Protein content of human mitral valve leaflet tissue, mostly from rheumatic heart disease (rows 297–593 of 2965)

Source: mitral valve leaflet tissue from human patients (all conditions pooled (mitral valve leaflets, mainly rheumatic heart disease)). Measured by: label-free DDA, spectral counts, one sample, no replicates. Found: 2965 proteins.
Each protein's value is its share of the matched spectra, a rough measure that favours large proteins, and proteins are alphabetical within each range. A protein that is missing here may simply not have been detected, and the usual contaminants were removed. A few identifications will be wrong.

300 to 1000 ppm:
* Alanine--tRNA ligase (AARS1)
* Aggrecan core protein (ACAN)
* Acetyl-CoA acetyltransferase, mitochondrial (ACAT1)
* Cytoplasmic aconitate hydratase (ACO1)
* Alpha-actinin-2 (ACTN2)
* Alpha-centractin (ACTR1A)
* Actin-related protein 2 (ACTR2)
* Actin-related protein 3 (ACTR3)
* Alpha-adducin (ADD1)
* Gamma-adducin (ADD3)
* Afamin (AFM)
* Adenosylhomocysteinase (AHCY)
* Alpha-2-HS-glycoprotein (AHSG)
* GTP:AMP phosphotransferase AK3, mitochondrial (AK3)
* Aldo-keto reductase family 1 member A1 (AKR1A1)
* Aldo-keto reductase family 1 member C1 (AKR1C1)
* Aldo-keto reductase family 1 member C3 (AKR1C3)
* Retinal dehydrogenase 2 (ALDH1A2)
* Methylmalonate-semialdehyde/malonate-semialdehyde dehydrogenase [acylating], mitochondrial (ALDH6A1)
* Alpha-aminoadipic semialdehyde dehydrogenase (ALDH7A1)
* Protein AMBP (AMBP)
* Ankyrin-2 (ANK2)
* Annexin A11 (ANXA11)
* Annexin A3 (ANXA3)
* Annexin A7 (ANXA7)
* AP-2 complex subunit alpha-2 (AP2A2)
* AP complex subunit beta (AP2B1)
* Apolipoprotein C-III (APOC3)
* Apolipoprotein C-II (APOC4-APOC2)
* Apolipoprotein D (APOD)
* Apolipoprotein M (APOM)
* Coatomer subunit delta (ARCN1)
* Rho GDP-dissociation inhibitor 1 (ARHGDIA)
* Actin-related protein 2/3 complex subunit 5 (ARPC5)
* Aspartyl/asparaginyl beta-hydroxylase (ASPH)
* Asporin (ASPN)
* Argininosuccinate synthase (ASS1)
* Bifunctional purine biosynthesis protein ATIC (ATIC)
* Plasma membrane calcium-transporting ATPase 4 (ATP2B4)
* ATP synthase F(1) complex subunit gamma, mitochondrial (ATP5F1C)
* ATP synthase peripheral stalk subunit b, mitochondrial (ATP5PB)
* ATP synthase peripheral stalk subunit d, mitochondrial (ATP5PD)
* Zinc-alpha-2-glycoprotein (AZGP1)
* Brain acid soluble protein 1 (BASP1)
* Flavin reductase (NADPH) (BLVRB)
* Complement C1q subcomponent subunit B (C1QB)
* Complement subcomponent C1r (C1R)
* Complement C2 (C2)
* Complement component C8 alpha chain (C8A)
* Complement component C8 gamma chain (C8G)
* Carbonic anhydrase 2 (CA2)
* Carbonic anhydrase 3 (CA3)
* Voltage-dependent calcium channel subunit alpha-2/delta-1 (CACNA2D1)
* Macrophage-capping protein (CAPG)
* Calpain small subunit 1 (CAPNS1)
* F-actin-capping protein subunit alpha-1 (CAPZA1)
* F-actin-capping protein subunit alpha-2 (CAPZA2)
* F-actin-capping protein subunit beta (CAPZB)
* Caveolin-1 (CAV1)
* Caveolae-associated protein 3 (CAVIN3)
* T-complex protein 1 subunit gamma (CCT3)
* T-complex protein 1 subunit epsilon (CCT5)
* T-complex protein 1 subunit zeta (CCT6A)
* T-complex protein 1 subunit eta (CCT7)
* CD109 antigen (CD109)
* Cell division control protein 42 homolog (CDC42)
* Cofilin, non-muscle isoform (CFL1)
* Cofilin-2 (CFL2)
* Chondroadherin (CHAD)
* Creatine kinase M-type (CKM)
* Creatine kinase S-type, mitochondrial (CKMT2)
* Chloride intracellular channel protein 1 (CLIC1)
* Chloride intracellular channel protein 4 (CLIC4)
* Cytosolic non-specific dipeptidase (CNDP2)
* Collagen alpha-1(III) chain (COL3A1)
* Coatomer subunit alpha (COPA)
* Carboxypeptidase B2 (CPB2)
* Inactive carboxypeptidase-like protein X2 (CPXM2)
* Quinone oxidoreductase (CRYZ)
* Citrate synthase, mitochondrial (CS)
* Cysteine and glycine-rich protein 1 (CSRP1)
* Catenin alpha-1 (CTNNA1)
* Catenin beta-1 (CTNNB1)
* Cathepsin B (CTSB)
* Src substrate cortactin (CTTN)
* Cytoplasmic FMR1-interacting protein 1 (CYFIP1)
* Drebrin-like protein (DBNL)
* Dynactin subunit 1 (DCTN1)
* Putative hydrolase DDAH2 (DDAH2)
* ATP-dependent RNA helicase DDX1 (DDX1)
* RNA helicase (DDX17)
* Spliceosome RNA helicase DDX39B (DDX39B)
* ATP-dependent RNA helicase A (DHX9)
* Dihydrolipoyllysine-residue succinyltransferase component of 2-oxoglutarate dehydrogenase complex, mitochondrial (DLST)
* Actin-depolymerizing factor (DSTN)
* Cytoplasmic dynein 1 intermediate chain 2 (DYNC1I2)
* Cytoplasmic dynein 1 light intermediate chain 2 (DYNC1LI2)
* Delta(3,5)-Delta(2,4)-dienoyl-CoA isomerase, mitochondrial (ECH1)
* Extracellular matrix protein 1 (ECM1)
* EGF-like repeat and discoidin I-like domain-containing protein 3 (EDIL3)
* Early endosome antigen 1 (EEA1)
* Elongation factor 1-delta (EEF1D)
* Elongation factor 1-gamma (EEF1G)
* EH domain-containing protein 3 (EHD3)
* EH domain-containing protein 4 (EHD4)
* Eukaryotic initiation factor 4A-II (EIF4A2)
* Eukaryotic translation initiation factor 4 gamma 1 (EIF4G1)
* Eukaryotic translation initiation factor 5A (EIF5A)
* Gamma-enolase (ENO2)
* Epoxide hydrolase 1 (EPHX1)
* Endoplasmic reticulum resident protein 29 (ERP29)
* S-formylglutathione hydrolase (ESD)
* Extended synaptotagmin-2 (ESYT2)
* Electron transfer flavoprotein subunit alpha, mitochondrial (ETFA)
* Prothrombin (F2)
* Fatty acid-binding protein, heart (FABP3)
* Fibulin-2 (FBLN2)
* Fibulin-5 (FBLN5)
* Fermitin family homolog 2 (FERMT2)
* Fumarate hydratase, mitochondrial (FH)
* Protein flightless-1 homolog (FLII)
* Ferritin heavy chain (FTH1)
* Ferritin light chain (FTL)
* Putative glutamine amidotransferase-like class 1 domain-containing protein 3B, mitochondrial (GATD3B)
* Rab GDP dissociation inhibitor alpha (GDI1)
* Glial fibrillary acidic protein (GFAP)
* Lactoylglutathione lyase (GLO1)
* Guanine nucleotide-binding protein G(q) subunit alpha (GNAQ)
* Guanine nucleotide-binding protein G(s) subunit alpha isoforms XLas (GNAS)
* Aspartate aminotransferase, cytoplasmic (GOT1)
* Aspartate aminotransferase, mitochondrial (GOT2)
* Glutathione S-transferase Mu 2 (GSTM2)
* Glutathione S-transferase Mu 3 (GSTM3)
* Glutathione S-transferase omega-1 (GSTO1)
* Histone H1.3 (H1-3)
* Histone H2B type 2-E (H2BC21)
* Hyaluronan and proteoglycan link protein 1 (HAPLN1)
* Hemoglobin subunit gamma-1 (HBG1)
* Vigilin (HDLBP)
* Heme-binding protein 1 (HEBP1)
* Heme-binding protein 2 (HEBP2)
* 3-hydroxyisobutyrate dehydrogenase, mitochondrial (HIBADH)
* HLA class I histocompatibility antigen, A alpha chain (HLA-A)
* Helix-destabilizing protein (HNRNPA1)
* Heterogeneous nuclear ribonucleoprotein A3 (HNRNPA3)
* Heterogeneous nuclear ribonucleoproteins C1/C2 (HNRNPC)
* Heterogeneous nuclear ribonucleoprotein D0 (HNRNPD)
* Heterogeneous nuclear ribonucleoprotein H (HNRNPH1)
* Heterogeneous nuclear ribonucleoprotein H3 (HNRNPH3)
* Heterogeneous nuclear ribonucleoprotein R (HNRNPR)
* Heterogeneous nuclear ribonucleoprotein U (HNRNPU)
* Hypoxia up-regulated protein 1 (HYOU1)
* Immunoglobulin heavy constant gamma 3 (IGHG3)
* Immunoglobulin heavy constant gamma 4 (IGHG4)
* Immunoglobulin heavy variable 3-72 (IGHV3-72)
* Immunoglobulin heavy variable 5-51 (IGHV5-51)
* Interleukin enhancer-binding factor 3 (ILF3)
* Importin-5 (IPO5)
* Integrin alpha-1 (ITGA1)
* KN motif and ankyrin repeat domain-containing protein 2 (KANK2)
* BTB/POZ domain-containing protein KCTD12 (KCTD12)
* Kininogen-1 (KNG1)
* Importin subunit beta-1 (KPNB1)
* Kinectin (KTN1)
* Laminin subunit alpha-2 (LAMA2)
* Laminin subunit alpha-4 (LAMA4)
* Laminin subunit beta-1 (LAMB1)
* Laminin subunit beta-2 (LAMB2)
* Lysosome-associated membrane glycoprotein 1 (LAMP1)
* LIM and SH3 domain protein 1 (LASP1)
* Vesicular integral-membrane protein VIP36 (LMAN2)
* Lipoma-preferred partner (LPP)
* Leucine-rich alpha-2-glycoprotein (LRG1)
* Mitogen-activated protein kinase 1 (MAPK1)
* Matrilin-2 (MATN2)
* Myoglobin (MB)
* Cell surface glycoprotein MUC18 (MCAM)
* Methyl-CpG-binding protein 2 (MECP2)
* 72 kDa type IV collagenase (MMP2)
* Myosin-binding protein C, cardiac-type (MYBPC3)
* Myosin regulatory light chain 2, ventricular/cardiac muscle isoform (MYL2)
* Myosin light chain kinase, smooth muscle (MYLK)
* Nicotinamide phosphoribosyltransferase (NAMPT)
* Nucleosome assembly protein 1-like 4 (NAP1L4)
* NADH-ubiquinone oxidoreductase 75 kDa subunit, mitochondrial (NDUFS1)
* Nestin (NES)
* Protein Niban 2 (NIBAN2)
* Nucleoside diphosphate kinase (NME1-NME2)
* Nucleophosmin (NPM1)
* 5'-nucleotidase (NT5E)
* Nucleobindin-1 (NUCB1)
* Nuclear mitotic apparatus protein 1 (NUMA1)
* Mimecan (OGN)
* Obg-like ATPase 1 (OLA1)
* Succinyl-CoA:3-ketoacid coenzyme A transferase 1, mitochondrial (OXCT1)
* Proliferation-associated protein 2G4 (PA2G4)
* Polyadenylate-binding protein 1 (PABPC1)
* Palladin (PALLD)
* Parkinson disease protein 7 (PARK7)
* Alpha-parvin (PARVA)
* Poly(rC)-binding protein 1 (PCBP1)
* Procollagen C-endopeptidase enhancer 2 (PCOLCE2)
* Prenylcysteine oxidase 1 (PCYOX1)
* PDZ and LIM domain protein 1 (PDLIM1)
* PDZ and LIM domain protein 3 (PDLIM3)
* PDZ and LIM domain protein 5 (PDLIM5)
* PDZ and LIM domain protein 7 (PDLIM7)
* ATP-dependent 6-phosphofructokinase, muscle type (PFKM)
* Phosphoglycerate mutase 1 (PGAM1)
* Phosphoglycerate mutase 2 (PGAM2)
* 6-phosphogluconate dehydrogenase, decarboxylating (PGD)
* Phosphopentomutase (PGM2)
* Phosphoglucomutase-like protein 5 (PGM5)
* Prohibitin 1 (PHB1)
* Prohibitin-2 (PHB2)
* Phosphatidylinositol-binding clathrin assembly protein (PICALM)
* 1-phosphatidylinositol 4,5-bisphosphate phosphodiesterase delta-1 (PLCD1)
* Plasminogen (PLG)
* Perilipin-3 (PLIN3)
* Protein O-glucosyltransferase 3 (POGLUT3)
* Inorganic pyrophosphatase (PPA1)
* Peptidyl-prolyl cis-trans isomerase A (PPIA)
* Peptidyl-prolyl cis-trans isomerase (PPIB)
* Peroxiredoxin-2 (PRDX2)
* Thioredoxin-dependent peroxide reductase, mitochondrial (PRDX3)
* Proteoglycan 4 (PRG4)
* cAMP-dependent protein kinase type II-alpha regulatory subunit (PRKAR2A)
* DNA-dependent protein kinase catalytic subunit (PRKDC)
* Vitamin K-dependent protein S (PROS1)
* Proteasome subunit alpha type-2 (PSMA2)
* Proteasome subunit alpha type-7 (PSMA7)
* Proteasome subunit beta type-1 (PSMB1)
* 26S proteasome regulatory subunit 6A (PSMC3)
* 26S proteasome non-ATPase regulatory subunit 11 (PSMD11)
* Prostaglandin F2 receptor negative regulator (PTGFRN)
* Glycogen phosphorylase, liver form (PYGL)
* Sulfhydryl oxidase 1 (QSOX1)
* Ras-related protein Rab-14 (RAB14)
* Ras-related protein Rab-2A (RAB2A)
* Ras-related protein Rab-5C (RAB5C)
* Ras-related protein Rap-1b (RAP1B)
* Reticulocalbin-1 (RCN1)
* Dolichyl-diphosphooligosaccharide--protein glycosyltransferase subunit 2 (RPN2)
* Small ribosomal subunit protein uS13 (RPS18)
* Small ribosomal subunit protein uS3 (RPS3)
* Small ribosomal subunit protein eS4, X isoform (RPS4X)
* Small ribosomal subunit protein uS2 (RPSA)
* Ras suppressor protein 1 (RSU1)
* Reticulon-4 (RTN4)
* Protein S100-A11 (S100A11)
* Protein S100-A13 (S100A13)
* Protein S100-A9 (S100A9)
* Succinate dehydrogenase [ubiquinone] flavoprotein subunit, mitochondrial (SDHA)
* Vesicle-trafficking protein SEC22b (SEC22B)
* Corticosteroid-binding globulin (SERPINA6)
* Serpin B6 (SERPINB6)
* Serpin B9 (SERPINB9)
* Alpha-2-antiplasmin (SERPINF2)
* Protein SET (SET)
* Adapter SH3BGRL (SH3BGRL)
* Electrogenic aspartate/glutamate antiporter SLC25A12, mitochondrial (SLC25A12)
* ADP/ATP translocase 1 (SLC25A4)
* Band 3 anion transport protein (SLC4A1)
* Sorting nexin-1 (SNX1)
* Sorting nexin-2 (SNX2)
* Superoxide dismutase [Mn], mitochondrial (SOD2)
* Sorcin (SRI)
* Lupus La protein (SSB)
* Hsc70-interacting protein (ST13)
* Stress-induced-phosphoprotein 1 (STIP1)
* Stomatin (STOM)
* Succinate--CoA ligase [GDP-forming] subunit beta, mitochondrial (SUCLG2)
* SUN domain-containing protein 2 (SUN2)
* Synaptopodin-2 (SYNPO2)
* Protein-glutamine gamma-glutamyltransferase 2 (TGM2)
* Transmembrane emp24 domain-containing protein 2 (TMED2)
* Transmembrane protein 43 (TMEM43)
* Tumor protein D54 (TPD52L2)
* Tropomyosin alpha-4 chain (TPM4)
* Tubulin beta-2A chain (TUBB2A)
* Tubulin beta-4B chain (TUBB4B)
* Tubulin beta-6 chain (TUBB6)
* Elongation factor Tu, mitochondrial (TUFM)
* UDP-glucose:glycoprotein glucosyltransferase 1 (UGGT1)
* UTP--glucose-1-phosphate uridylyltransferase (UGP2)
* Cytochrome b-c1 complex subunit 1, mitochondrial (UQCRC1)
* Cytochrome b-c1 complex subunit 2, mitochondrial (UQCRC2)
* Ubiquitin carboxyl-terminal hydrolase 5 (USP5)
* Synaptic vesicle membrane protein VAT-1 homolog (VAT1)
* Non-selective voltage-gated ion channel VDAC1 (VDAC1)
* Outer mitochondrial membrane protein porin 2 (VDAC2)
* X-ray repair cross-complementing protein 5 (XRCC5)
* X-ray repair cross-complementing protein 6 (XRCC6)
* Y-box-binding protein 1 (YBX1)
* 14-3-3 protein gamma (YWHAG)
* 14-3-3 protein eta (YWHAH)
* 14-3-3 protein theta (YWHAQ)